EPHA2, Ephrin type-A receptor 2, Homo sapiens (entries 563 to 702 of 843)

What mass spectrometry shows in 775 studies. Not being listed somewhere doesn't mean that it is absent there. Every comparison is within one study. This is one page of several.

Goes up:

- primary human brain microvascular endothelial cells grown in culture; 50 µM morphine (24 h) vs untreated: 1.5x (n=3)
- human BT-549 breast cancer cells vs human MCF-10A breast epithelial cells; BT-549 triple-negative breast cancer cells vs non-tumorigenic MCF-10A cells: 7.4x (n=9)
- human BxPC-3 pancreatic ductal adenocarcinoma cells; RS-35d (20 µM, 24 h) vs DMSO vehicle: 1.9x (n=3)
- human Caco-2 cells; TNFa-mix vs untreated: quantified only in TNFa-mix (n=6)
- human Calu-3 lung adenocarcinoma cells; alpha variant SARS-CoV-2 (3 days) vs not infected: 1.4x (n=3)
- human Calu-3 lung adenocarcinoma cells; ancestral SARS-CoV-2 (7 days) vs not infected: 1.3x (n=3)
- human Calu-3 lung adenocarcinoma cells; alpha variant SARS-CoV-2 (7 days) vs not infected: 1.7x (n=3)
- primary human coronary artery endothelial cells cultured for 7 days; 1% O2 vs 20% O2 for 7 days: 2.3x (n=5)
- extracellular matrix purified from cultured human dermal fibroblasts with inducible shRNA, treated with sorbitol; doxycycline-induced anti-PRSS35 shRNA vs anti-PRSS35 shRNA without doxycycline (DMSO): 1.8x (n=3)
- embryoid bodies differentiated from human hi12 iPSCs vs human hi12 induced pluripotent stem cells; embryoid bodies vs iPSCs: 1.9x (n=3)
- embryoid bodies differentiated from human H9 embryonic stem cells vs human H9 embryonic stem cells; embryoid body differentiation vs undifferentiated stem cells: 1.5x (n=3)
- human EW-1 Ewing sarcoma cells with doxycycline-inducible EWSR1-FLI1 shRNA; doxycycline-induced EWSR1-FLI1 knockdown vs untreated: 1.6x (n=3)
- microdissected parenchymal regions of pancreas from pancreatic ductal adenocarcinoma patients; neoplastic parenchyma vs histologically healthy acinar parenchyma: 5.4x (n=9)
- human Hap1 cells; chloroquine vs untreated: 2.8x (n=2)
- human Hap1 cells; chloroquine vs untreated, both DDI2 knockout: 1.6x (n=2)
- human HCT116 colorectal carcinoma cells; auranofin vs untreated control: 1.8x (n=3)
- human HEK293 Flp-In T-REx cells with tetracycline-induced KRAS-APEX2 fusion; KRAS G12D vs wild-type KRAS expression: 1.6x (n=3)
- human HEK293 Flp-In T-REx cells with tetracycline-induced KRAS-APEX2 fusion; KRAS G13D vs wild-type KRAS expression: 1.6x (n=3)
- human HEK293 cells; ATP5F1B knockout vs wild type: 1.7x (n=3)
- human HEK293 wild-type cells; hypoxia (1% O2, 1 week) vs normoxia (21% O2): 2.5x (n=3)
- mitoplasts from human HEK293 cells; ATPAF1, ATPAF2 and FMC1 triple knockout vs wild type: 1.6x (n=2)
- human HEK293T cells; DMAC1 knockout vs wild type: 1.6x (n=3)
- human HEK293T cells; NDUFAF1 knockout vs wild type: 1.6x (n=3)
- human HEK293T cells; NDUFAF4 knockout vs wild type: 1.8x (n=3)
- human HEK293T cells; NDUFB3 knockout vs wild type: 1.6x (n=3)
- lysosomes purified from human HEK293T cells; LYSET knockout vs wild type: 3.8x (n=3)
- human Hep3B hepatoma cells with endogenous PNPLA3 (HiBiT-tagged); PNPLA3-I148M vs wild-type PNPLA3, both treated with oleic acid for 16 h: 1.4x (n=8)
- immature hepatocytes (day 16 of differentiation) derived from human embryonic stem cells; HNF4A DNA-binding domain deletion vs wild type, at day 16: 3.1x (n=4)
- human HFFF-TERT fibroblasts; MG132 (from 2 h after infection) vs no MG132, in vaccinia virus infection at 12 h: 2.1x (n=3)
- human HT29 colorectal cancer cells; PHD2 and GSTP1 double knockout vs control: 1.8x (n=3)
- human HT-29 colorectal adenocarcinoma cells; 50 µM mitragynine (24 h) vs DMSO vehicle: 1.8x (n=5)
- human Huh7 hepatoma cells; SARS-CoV infection (24 h) vs mock: 1.3x (n=3)
- day-12 induced neurons derived from human H9 embryonic stem cells; ATG12 knockout vs wild type: 1.7x (n=3)
- laser-microdissected inner epidermis (excluding stratum corneum) of human skin biopsies; lesional psoriasis skin vs healthy control skin: 1.7x (n=8)
- human iPSC-derived cardiomyocytes; day 60 vs day 5 of maturation, wild type: 3x (n=3)
- human iPSC-derived cardiomyocytes; day 60 vs day 5 of maturation, cTnC D65A mutant: 11x (n=3)
- human iPSC-derived endothelial cells vs human induced pluripotent stem cells; iPSC-derived endothelial cells (day 21) vs undifferentiated iPSCs: 6x (n=3)
- human induced pluripotent stem cells differentiated into keratinocytes in culture; day 17 of differentiation vs day 0: 2.1x (n=5)
- human Ff-I01 iPSCs differentiated into hepatocyte-like cells in 2D culture; day 4 of differentiation vs day 0 iPSCs: 5.6x (n=2)
- human Ff-I01 iPSCs differentiated into hepatocyte-like cells in 2D culture; day 7 of differentiation vs day 0 iPSCs: 3.8x (n=3)
- human Ff-I01 iPSCs differentiated into hepatocyte-like cells in 2D culture; day 9 of differentiation vs day 0 iPSCs: 1.9x (n=3)
- human K029A melanoma cells; chronic BRAF-inhibitor resistant vs parental, both DMSO-treated: 4.4x (n=3)
- membrane proteins from human lung adenocarcinoma cell lines; CL1-5 cell line vs CL1-0 cell line: 1.9x (n=3)
- FACS-sorted green-labelled human M1B26 cells (transformed MCF10A derivative) vs FACS-sorted red-labelled human MCF10A breast epithelial cells; transformed M1B26 cells vs MCF10A cells: 1.9x (n=5)
- human MCF-7 breast cancer cells; FGF2 (24 h) vs control: quantified only in FGF2 24 h (n=3)
- human MCF-7 breast cancer cells; FGF4 (24 h) vs control: quantified only in FGF4 24 h (n=3)
- human MDA-MB-231 breast cancer cells vs human MCF-10A breast epithelial cells; MDA-MB-231 triple-negative breast cancer cells vs non-tumorigenic MCF-10A cells: 5x (n=9)
- human MDA-MB-468 breast cancer cells; CD44 siRNA knockdown vs control: 1.5x (n=3)
- human MEL202 uveal melanoma cells with SF3B1 R625G mutation; talazoparib (50 nM, 48 h) vs DMSO: 2.5x (n=3)
- human MEL202 R625G-DEG (SF3B1 revertant, degron knock-in) uveal melanoma cells; talazoparib (50 nM, 48 h) vs DMSO: 1.7x (n=2)
- human MHH-ES-1 Ewing sarcoma cells with doxycycline-inducible EWSR1-FLI1 shRNA; doxycycline-induced EWSR1-FLI1 knockdown vs untreated: 2x (n=3)
- human MIA PaCa-2 pancreatic cancer cells; JPH203 vs untreated: 1.4x (n=3)
- human NCI-H2030 lung cancer cells; CDS2 knockout vs control sgRNA: 2.4x (n=4)
- human OV231 ovarian cancer cells; wheldone (1 µM, 24 h) vs DMSO: 1.5x (n=3)
- human OV81.2 ovarian cancer cells; wheldone (1 µM, 24 h) vs DMSO: 1.7x (n=3)
- human high-grade serous ovarian cancer cells; BCL2 inhibitor (72 h) vs DMSO: 1.6x (n=3)
- human OVCAR3 ovarian cancer cells; wheldone (1 µM, 24 h) vs DMSO: 1.8x (n=3)
- human OVCAR8 ovarian cancer cells; LDN-57444 (10 µM, 48 h) vs DMSO control: 1.6x (n=4)
- human pancreatic ductal adenocarcinoma cells; JWJ-01-306 (5 days) vs DMSO: 1.5x (n=3)
- pancreatic cells differentiated in vitro from human embryonic stem cell line HUES8; day 59 duct-like organoids vs day 13 pancreatic progenitors: 2.5x (n=3)
- human PaTu-8988T pancreatic cancer cells; 5 uM brequinar (24 h) vs DMSO: 1.4x (n=3)
- human PC3 prostate cancer cells vs human RWPE-1 benign prostate epithelial cells; PC3 prostate cancer cells vs benign RWPE-1 cells, both in MEM: 4.8x (n=3)
- human PSN1 pancreatic cancer cells; JNJ-64619178 plus indisulam (96 h) vs DMSO: 1.5x (n=8)
- human induced pluripotent stem cell-derived retinal pigment epithelium monolayers; 12 h after enzymatic dissociation vs undissociated monolayer: 2.6x (n=3)
- human induced pluripotent stem cell-derived retinal pigment epithelium monolayers; 48 h after enzymatic dissociation vs undissociated monolayer: 2x (n=3)
- human RWPE-1 benign prostate epithelial cells; KSFM vs MEM culture medium in RWPE-1 cells: 1.8x (n=3)
- in vitro differentiated human SGBS adipocytes; 10 µM TBBPA vs DMSO (8 days): 2.8x (n=4)
- in vitro differentiated human SGBS adipocytes; 10 µM TCBPA vs DMSO (8 days): 2x (n=4)
- human SH-SY5Y neuroblastoma cells; heterozygous USP7 knockout vs wild type, undifferentiated: 2.2x (n=3)
- human SH-SY5Y neuroblastoma cells; FT671 vs DMSO, undifferentiated: 3.1x (n=3)
- human SH-SY5Y neuroblastoma cells; differentiation for 10 days vs undifferentiated, wild type: 1.7x (n=3)
- human SUM159 breast cancer cells; MZ1-resistant vs parental: 3.3x (n=4)
- human SW1222 colorectal cancer cells; acidic pH 6.4 vs pH 7.4, both in hypoxia: 2.4x (n=3)
- human SW620 colorectal cancer cells; oxaliplatin vs untreated, both with scramble siRNA: 3.4x (n=3)
- human SW620 colorectal cancer cells; oxaliplatin vs untreated, both with OGT knockdown: 1.9x (n=3)
- PMA-differentiated human THP-1 macrophages; MVA infection (4 h) vs mock-infected (4 h): 6.1x (n=2)
- PMA-differentiated human THP-1 macrophages; MVA infection (12 h) vs mock-infected (12 h): 6.7x (n=2)
- PMA-differentiated human THP-1 macrophages; MVA infection with cytosine arabinoside (12 h) vs mock-infected (12 h): 7.1x (n=2)
- PMA-differentiated human THP-1 macrophages; heat-inactivated MVA (12 h) vs mock-infected (12 h): 2.5x (n=2)
- small extracellular vesicles from human triple-negative breast cancer cells; chloroquine vs untreated: 1.7x (n=3)
- small extracellular vesicles from human triple-negative breast cancer cells; chloroquine vs untreated, both in MAP1LC3B knockout: 1.6x (n=2)
- human U251 glioblastoma cells under continuous temozolomide treatment; temozolomide for 21 days vs untreated: 1.6x (n=5)
- human U2OS osteosarcoma cells; Nutlin-3a (24 h) vs DMSO, in parental cells: 1.6x (n=10)
- human VL-17A cells (HepG2 derivative overexpressing alcohol dehydrogenase and CYP2E1); 100 mM ethanol for 48 h vs untreated: 2.2x (n=5)

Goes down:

- human 22Rv1 prostate cancer cells vs human RWPE-1 benign prostate epithelial cells; 22Rv1 prostate cancer cells vs benign RWPE-1 cells, both in MEM: 3.4x (n=3)
- human A375 melanoma cells; vemurafenib (24 h) vs untreated: 1.9x (n=3)
- human A431 epidermoid carcinoma cells; gefitinib (24 h) vs untreated, both with control siRNA: 1.5x (n=3)
- human A431 epidermoid carcinoma cells; gefitinib (48 h) vs untreated, both with control siRNA: 2.1x (n=3)
- human A431 epidermoid carcinoma cells; gefitinib (24 h) vs untreated, both with BCL6 siRNA: 1.4x (n=3)
- human A431 epidermoid carcinoma cells; gefitinib (48 h) vs untreated, both with BCL6 siRNA: 2x (n=3)
- surgically resected breast tissue from patients with triple-negative breast cancer; triple-negative breast tumor vs matched adjacent non-tumor tissue: 2.4x (n=9)
- human Caki-1 clear cell renal carcinoma cells; ERRα shRNA knockdown vs control shRNA: 12x (n=3)
- human Calu-3 cells; SARS-CoV-2 infection (24 h) vs mock: 1.3x (n=3)
- human pluripotent stem cell-derived cardiac organoids; directed maturation protocol vs serum-free protocol: 1.7x (n=4)
- 10-week cortical organoids differentiated from human induced pluripotent stem cells vs human induced pluripotent stem cells (UCLiOO017-A-1 line); cortical organoids (IDMA medium) vs undifferentiated iPSCs: quantified only in iPSC (n=3)
- human neural stem cells differentiated in culture for 14 days vs human neural stem cells in culture; 14 days of differentiation (PBS) vs undifferentiated: 2.1x (n=3)
- human neocortex-derived neuroepithelial stem cell cultures; 30 days of differentiation vs undifferentiated stem cells: 9.8x (n=3)
- human neocortex-derived neuroepithelial stem cell cultures; 60 days of differentiation vs undifferentiated stem cells: 14x (n=3)
- human neocortex-derived neuroepithelial stem cell cultures; 90 days of differentiation vs undifferentiated stem cells: 19x (n=3)
- human neocortex-derived neuroepithelial stem cell cultures; 120 days of differentiation vs undifferentiated stem cells: 16x (n=2)
- adipocytes differentiated in culture from stromal vascular fraction cells of human subcutaneous adipose tissue; rosiglitazone vs solvent control: 2.9x (n=7)
- embryoid bodies differentiated from human HS980 embryonic stem cells vs human HS980 embryonic stem cells; embryoid body differentiation vs undifferentiated stem cells: 1.8x (n=3)
- patient-derived GNS166 glioma stem cells; 5 µM DDI199 (48 h) vs untreated: 2.5x (n=3)
- patient-derived GNS166 glioma stem cells cultured as adherent neural stem cell cultures; 5 µM FRB44 vs untreated: 1.9x (n=4)
- patient-derived GNS166 glioma stem cells cultured as adherent neural stem cell cultures; 5 µM FRB56 vs untreated: 2.5x (n=4)
- human GSC456 glioblastoma stem cells; YRDC knockdown vs control knockdown, both in high threonine medium: 1.5x (n=4)
- human HCC827 lung adenocarcinoma cells; gefitinib-resistant HCC827/GR vs parental HCC827: 1.8x (n=3)
- human HEK293T cells; chronic heat stress 39 °C for 1 day vs 37 °C, wild type: 2.4x (n=3)
- human HEK293T cells; MARCHF6 knockout vs non-targeting control: 1.4x (n=3)
- human HepG2 cells; simvastatin (25 µM, 48 h) vs vehicle control: 2x (n=3, technical repeats)
- human HFF-1 foreskin fibroblast cells; monkeypox virus infection (24 h) vs mock infection (24 h): quantified only in mock 24 h (n=5)
- human HFFF-TERT fibroblasts; vaccinia virus 8 h vs 18 h mock: 1.4x (n=3)
- human HFFF-TERT fibroblasts; vaccinia virus 12 h vs 18 h mock: 1.6x (n=3)
- human HFFF-TERT fibroblasts; vaccinia virus 18 h vs 18 h mock: 1.8x (n=3)
- human HFFF-TERT fibroblasts, cell-surface glycoprotein enrichment; vaccinia virus infection (18 h) vs mock: 3.4x (n=2)
- human HUVEC-CS endothelial cells cultured in SILAC medium; hypoxia (24 h) vs normoxia, both vehicle control: 2x (n=3)
- proliferative early-passage human IMR90 lung fibroblasts; DMAG-17 (3 days) vs untreated: 2.8x (n=3)
- human hiPSC-derived Ngn2-induced neurons vs human hiPSCs; Ngn2-induced neurons (18 days) vs hiPSCs: 2.3x (n=2)
- H9 human embryonic stem cells differentiating into induced neurons by NGN2 induction; day 1 vs day 0 of neuronal differentiation: 1.9x (n=2)
- H9 human embryonic stem cells differentiating into induced neurons by NGN2 induction; day 2 vs day 0 of neuronal differentiation: 3x (n=2)
- H9 human embryonic stem cells differentiating into induced neurons by NGN2 induction; day 4 vs day 0 of neuronal differentiation: 3x (n=2)
- H9 human embryonic stem cells differentiating into induced neurons by NGN2 induction; day 6 vs day 0 of neuronal differentiation: 4x (n=2); this study has 3 more such comparisons
- human H9 embryonic stem cell-derived induced neurons at day 12 of differentiation; FAM134C-GFP rescue vs double knockout without rescue: 1.5x (n=3)
- human iPSC-derived cells carrying doxycycline-inducible NGN2, cultured feeder-free; day 7 of neuronal induction vs undifferentiated iPSCs: 9x (n=3)
- human iPSC-derived cells carrying doxycycline-inducible NGN2, cultured feeder-free; day 14 of neuronal induction vs undifferentiated iPSCs: 4.3x (n=3)
- human KOLF2.1J iPSCs differentiated into neurons in culture; day 3 of neuronal differentiation vs undifferentiated iPSCs: 2.7x (n=5)
- human KOLF2.1J iPSCs differentiated into neurons in culture; day 7 of neuronal differentiation vs undifferentiated iPSCs: 5.1x (n=5)
- human KOLF2.1J iPSCs differentiated into neurons in culture; day 21 of neuronal differentiation vs undifferentiated iPSCs: 2.9x (n=5)
- human KOLF2.1J iPSCs differentiated into neurons in culture; day 28 of neuronal differentiation vs undifferentiated iPSCs: 3.2x (n=5)
- human NGN3-inducible iPSC-derived neurons (NGN3m line) differentiated in culture; day 1 vs day 0 of doxycycline-induced NGN3 differentiation: 1.6x (n=3)
- human NGN3-inducible iPSC-derived neurons (NGN3m line) differentiated in culture; day 3 vs day 0 of doxycycline-induced NGN3 differentiation: 2.4x (n=3)
- human Ff-I01 iPSCs differentiated into hepatocyte-like cells in 2D culture; day 13 of differentiation vs day 0 iPSCs: 1.5x (n=3)
- human jejunal enteroids derived from adult stem cells; basal-out suspension culture vs Matrigel culture, both in differentiation medium for 6 days: 1.9x (n=4)
- human jejunal enteroids derived from adult stem cells; apical-out suspension culture vs Matrigel culture, both in differentiation medium for 6 days: 2.9x (n=4)
- human JMSU1 bladder cancer cells; erdafitinib-resistant vs parental: 1.6x (n=3)
- immortalized human KM155C25 skeletal muscle satellite cells; differentiation day 2 (48 h) vs proliferating myoblasts (day -1): 1.5x (n=3)
- immortalized human KM155C25 skeletal muscle satellite cells; differentiation day 3 (72 h) vs proliferating myoblasts (day -1): 1.9x (n=3)
- immortalized human KM155C25 skeletal muscle satellite cells; differentiation day 4 (96 h) vs proliferating myoblasts (day -1): 2.1x (n=3)
- fresh-frozen tumour tissue from patients with liver or bile duct cancers; hepatocellular carcinoma vs intrahepatic cholangiocarcinoma on normal liver: 5.2x (n=6)
- human LNCaP prostate cancer cells vs human RWPE-1 benign prostate epithelial cells; LNCaP prostate cancer cells vs benign RWPE-1 cells, both in MEM: 6.4x (n=3)